Gallus gallus ITGA9, Integrin_alpha2 domain-containing protein

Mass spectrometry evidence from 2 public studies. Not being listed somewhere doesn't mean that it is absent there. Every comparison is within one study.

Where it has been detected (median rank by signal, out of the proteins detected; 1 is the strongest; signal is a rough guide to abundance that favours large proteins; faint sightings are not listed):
bursa of Fabricius (Gallus gallus with Reticuloendotheliosis virus) [rank 2500 of 5600 (1 study)]

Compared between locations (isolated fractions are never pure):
migrasomes (collagen) vs cell body, in Gallus gallus embryo cells: 3.6x higher (n=3)
migrasomes (trypsin) vs cell body, in Gallus gallus embryo cells: 2.7x higher (n=2)